## Rattus norvegicus Fut11 – GDP-fucose protein O-fucosyltransferase 4

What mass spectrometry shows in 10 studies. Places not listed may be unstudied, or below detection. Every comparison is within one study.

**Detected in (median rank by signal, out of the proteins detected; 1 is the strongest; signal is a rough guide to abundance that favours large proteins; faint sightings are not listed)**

bone marrow mesenchymal stromal cells; no. 2500 of 7300 (1 study)
ovary; no. 1600 of 2400 (1 study)
glomerulus; no. 2700 of 6200 (1 study)
kidney; no. 3600 of 7600 (2 studies, 3100 to 4200)
kidney tubules; no. 3400 of 5900 (1 study)
INS-1E cells; no. 4700 of 10000 (1 study)
right atrium; no. 3600 of 5700 (1 study)
cardiomyocytes; no. 3600 of 5500 (1 study)
left ventricle; no. 3600 of 5400 (1 study)
left atrium; no. 3800 of 5600 (1 study)

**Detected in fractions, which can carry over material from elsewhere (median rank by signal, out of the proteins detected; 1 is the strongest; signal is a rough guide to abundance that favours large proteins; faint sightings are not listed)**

INS-1E cells, membranes; no. 2400 of 9300 (1 study)

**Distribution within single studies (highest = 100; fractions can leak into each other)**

fractions of INS-1E cells: membranes 100, whole 40, nucleus 22, cytoplasm 3

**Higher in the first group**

Tbx18 transduction vs GFP transduction — neonatal rat ventricular myocytes in culture — 1.4-fold (n=5)

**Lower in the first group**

angiotumoroid (tumor cells plus microvascular fragments) vs microvascular fragment spheroid — angiotumoroids of primary rat breast tumor cells co-cultured with adipose-derived microvascular fragments in low-attachment culture vs spheroids of rat adipose-derived microvascular fragments grown in low-attachment culture — quantified only in MVF spheroid (n=4)

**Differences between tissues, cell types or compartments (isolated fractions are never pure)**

cytoplasm vs total lysate — Rattus norvegicus INS-1E cells — 14-fold lower (n=3)
membrane fraction vs total lysate — Rattus norvegicus INS-1E cells — 2.1-fold higher (n=3)